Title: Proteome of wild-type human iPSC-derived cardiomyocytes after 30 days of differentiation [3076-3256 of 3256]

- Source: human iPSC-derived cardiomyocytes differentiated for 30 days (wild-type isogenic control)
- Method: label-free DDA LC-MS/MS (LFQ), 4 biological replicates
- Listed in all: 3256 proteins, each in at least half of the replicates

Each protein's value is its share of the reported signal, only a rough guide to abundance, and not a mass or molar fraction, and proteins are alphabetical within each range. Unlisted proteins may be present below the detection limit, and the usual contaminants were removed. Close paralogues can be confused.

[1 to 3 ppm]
- AAR2, Protein AAR2 homolog
- ABCF3, ATP-binding cassette sub-family F member 3
- ACACA, Acetyl-CoA carboxylase 1
- ACAD10, Acyl-CoA dehydrogenase family member 10
- ACBD5, Acyl-CoA-binding domain-containing protein 5
- ADGRL2, Adhesion G protein-coupled receptor L2
- AGO2, Protein argonaute-2
- ALG11, GDP-Man:Man(3)GlcNAc(2)-PP-Dol alpha-1,2-mannosyltransferase
- ALG12, Dol-P-Man:Man(7)GlcNAc(2)-PP-Dol alpha-1,6-mannosyltransferase
- ARHGEF17, Rho guanine nucleotide exchange factor 17
- ARID2, AT-rich interactive domain-containing protein 2
- ARMH3, Armadillo-like helical domain-containing protein 3
- ASCC1, Activating signal cointegrator 1 complex subunit 1
- BHMT/BHMT2, Betaine--homocysteine S-methyltransferase 1
- BROX, BRO1 domain-containing protein BROX
- CCNT2, Cyclin-T2
- CDC40, Pre-mRNA-processing factor 17
- CHMP4A, Charged multivesicular body protein 4a
- CLUH, Clustered mitochondria protein homolog
- CNOT11, CCR4-NOT transcription complex subunit 11
- CPEB4, Cytoplasmic polyadenylation element-binding protein 4
- CPPED1, Serine/threonine-protein phosphatase CPPED1
- CPT1B, Carnitine O-palmitoyltransferase 1, muscle isoform
- DHX38, Pre-mRNA-splicing factor ATP-dependent RNA helicase PRP16
- DPH5, Diphthine methyl ester synthase
- EIF2B3, Translation initiation factor eIF2B subunit gamma
- ENPP4, Bis(5'-adenosyl)-triphosphatase ENPP4
- EPB41L4A, Band 4.1-like protein 4A
- EPHX2, Bifunctional epoxide hydrolase 2
- EPN3, Epsin-3
- FAM118B, Protein FAM118B
- FBXO38, F-box only protein 38
- FN3K, Fructosamine-3-kinase
- FRMD4B, FERM domain-containing protein 4B
- GAK, Cyclin-G-associated kinase
- GKAP1, G kinase-anchoring protein 1
- HDAC6, Protein deacetylase HDAC6
- HSPA14, Heat shock 70 kDa protein 14
- INTS9, Integrator complex subunit 9
- IPO11, Importin-11
- KAT7, Histone acetyltransferase KAT7
- KCMF1, E3 ubiquitin-protein ligase KCMF1
- KLC4, Kinesin light chain 4
- LPGAT1, Acyl-CoA:lysophosphatidylglycerol acyltransferase 1
- MAP2K4, Dual specificity mitogen-activated protein kinase kinase 4
- MLH1, DNA mismatch repair protein Mlh1
- MLLT11, Protein AF1q
- MNAT1, CDK-activating kinase assembly factor MAT1
- MPP1, 55 kDa erythrocyte membrane protein
- MYH11, Myosin-11
- NBN, Nibrin
- NDUFAF6, NADH dehydrogenase (ubiquinone) complex I, assembly factor 6
- NEPRO, Nucleolus and neural progenitor protein
- NLRP2, NACHT, LRR and PYD domains-containing protein 2
- NOL10, Nucleolar protein 10
- NOVA1, RNA-binding protein Nova-1
- OGDHL, 2-oxoglutarate dehydrogenase-like, mitochondrial
- ORC3, Origin recognition complex subunit 3
- PBX2, Pre-B-cell leukemia transcription factor 2
- PCDH7, Protocadherin-7
- PCM1, Pericentriolar material 1 protein
- PIAS1, E3 SUMO-protein ligase PIAS1
- PLCB3, 1-phosphatidylinositol 4,5-bisphosphate phosphodiesterase beta-3
- PLSCR3, Phospholipid scramblase 3
- PNP, Purine nucleoside phosphorylase
- POLD1, DNA polymerase delta catalytic subunit
- POLG, DNA polymerase subunit gamma-1
- PPID, Peptidyl-prolyl cis-trans isomerase D
- PPP1R14A, Protein phosphatase 1 regulatory subunit 14A
- PPP6R1, Serine/threonine-protein phosphatase 6 regulatory subunit 1
- PRUNE1, Exopolyphosphatase PRUNE1
- PSEN1, Presenilin-1
- PUDP, Pseudouridine-5'-phosphatase
- RAB32, Ras-related protein Rab-32
- RAB3IP, Rab-3A-interacting protein
- RAB9A, Ras-related protein Rab-9A
- RALGAPB, Ral GTPase-activating protein subunit beta
- RBM19, Probable RNA-binding protein 19
- RBM27, RNA-binding protein 27
- RBM6, RNA-binding protein 6
- RHOQ, Rho-related GTP-binding protein RhoQ
- RPTOR, Regulatory-associated protein of mTOR
- SCYL1, N-terminal kinase-like protein
- SERPINE2, Glia-derived nexin
- SIN3B, Paired amphipathic helix protein Sin3b
- SKIC2, Superkiller complex protein 2
- SKIC3, Superkiller complex protein 3
- SLC12A9, Solute carrier family 12 member 9
- SLC25A22/SLC25A18, Mitochondrial glutamate carrier 1
- SLC27A3, Long-chain fatty acid transport protein 3
- SLC30A1, Proton-coupled zinc antiporter SLC30A1
- SLC44A2, Choline transporter-like protein 2
- SLFN5, Schlafen family member 5
- SMAD4, Mothers against decapentaplegic homolog 4
- SNX27, Sorting nexin-27
- SRR, Serine racemase
- STK11IP, Serine/threonine-protein kinase 11-interacting protein
- TATDN1, Deoxyribonuclease TATDN1
- TBCE, Tubulin-specific chaperone E
- TCF25, Ribosome quality control complex subunit TCF25
- TEAD1, Transcriptional enhancer factor TEF-1
- TERF2IP, Telomeric repeat-binding factor 2-interacting protein 1
- TIMM22, Mitochondrial import inner membrane translocase subunit Tim22
- TRIP11, Thyroid receptor-interacting protein 11
- TRIP13, Pachytene checkpoint protein 2 homolog
- UBE2Z, Ubiquitin-conjugating enzyme E2 Z
- UBFD1, Ubiquitin domain-containing protein UBFD1
- UBR3, E3 ubiquitin-protein ligase UBR3
- UTP20, Small subunit processome component 20 homolog
- VPS37A, Vacuolar protein sorting-associated protein 37A
- VPS51, Vacuolar protein sorting-associated protein 51 homolog
- VWA5A, von Willebrand factor A domain-containing protein 5A
- WASHC4, WASH complex subunit 4
- WIZ, Protein Wiz
- XPO4, Exportin-4
- YES1, Tyrosine-protein kinase Yes
- ZC3H7A, Zinc finger CCCH domain-containing protein 7A
- ZC3H7B, Zinc finger CCCH domain-containing protein 7B
- ZHX2, Zinc fingers and homeoboxes protein 2
- ZNF346, Zinc finger protein 346
- ZNF687, Zinc finger protein 687
- ZNG1A/ZNG1B/ZNG1E/…, Zinc-regulated GTPase metalloprotein activator 1A

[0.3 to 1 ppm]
- ACP6, Lysophosphatidic acid phosphatase type 6
- ARHGEF40, Rho guanine nucleotide exchange factor 40
- BCKDK, Branched-chain alpha-ketoacid dehydrogenase kinase
- COASY, Bifunctional coenzyme A synthase
- COMTD1, Catechol O-methyltransferase domain-containing protein 1
- DESI2, Deubiquitinase DESI2
- DHRS7B, Dehydrogenase/reductase SDR family member 7B
- DHX29, ATP-dependent RNA helicase DHX29
- DOLK, Dolichol kinase
- DTX3L, E3 ubiquitin-protein ligase DTX3L
- DYRK1A, Dual specificity tyrosine-phosphorylation-regulated kinase 1A
- FADS3, Fatty acid desaturase 3
- FBXO7, F-box only protein 7
- GPATCH1, G patch domain-containing protein 1
- HEATR5A, HEAT repeat-containing protein 5A
- HECTD1, E3 ubiquitin-protein ligase HECTD1
- HERC4, Probable E3 ubiquitin-protein ligase HERC4
- HMBS, Porphobilinogen deaminase
- INTS15, Integrator complex subunit 15
- KANK1, KN motif and ankyrin repeat domain-containing protein 1
- LRRC1, Leucine-rich repeat-containing protein 1
- MALT1, Mucosa-associated lymphoid tissue lymphoma translocation protein 1
- MEMO1, Protein MEMO1
- MEPCE, 7SK snRNA methylphosphate capping enzyme
- MRM3, rRNA methyltransferase 3, mitochondrial
- MYL6B, Myosin light chain 6B
- NCDN, Neurochondrin
- NOL8, Nucleolar protein 8
- NOM1, Nucleolar MIF4G domain-containing protein 1
- P3H3, Prolyl 3-hydroxylase 3
- PIK3R1, Phosphatidylinositol 3-kinase regulatory subunit alpha
- POLR3C, DNA-directed RNA polymerase III subunit RPC3
- PPM1F, Protein phosphatase 1F
- PTGR2, Prostaglandin reductase 2
- RIPOR1, Rho family-interacting cell polarization regulator 1
- RPUSD4, Pseudouridylate synthase RPUSD4, mitochondrial
- SDK2, Protein sidekick-2
- SNAP91, Clathrin coat assembly protein AP180
- SNX24, Sorting nexin-24
- STK10, Serine/threonine-protein kinase 10
- STRIP1, Striatin-interacting protein 1
- TARS3, Threonine--tRNA ligase 2, cytoplasmic
- TGFBI, Transforming growth factor-beta-induced protein ig-h3
- TMF1, TATA element modulatory factor
- TMOD2, Tropomodulin-2
- TMPPE, Transmembrane protein with metallophosphoesterase domain
- TRIM13, E3 ubiquitin-protein ligase TRIM13
- UBE2A, Ubiquitin-conjugating enzyme E2 A
- UGGT2, UDP-glucose:glycoprotein glucosyltransferase 2
- USP11, Ubiquitin carboxyl-terminal hydrolase 11
- VEZF1, Vascular endothelial zinc finger 1
- VIPAS39, Spermatogenesis-defective protein 39 homolog
- VPS37C, Vacuolar protein sorting-associated protein 37C
- WDR7, WD repeat-containing protein 7

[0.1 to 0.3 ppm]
- AFF4, AF4/FMR2 family member 4
- ESRRA/ESRRB, Steroid hormone receptor ERR1
- MIEF2, Mitochondrial dynamics protein MID49
- MPHOSPH8, M-phase phosphoprotein 8
- RICTOR, Rapamycin-insensitive companion of mTOR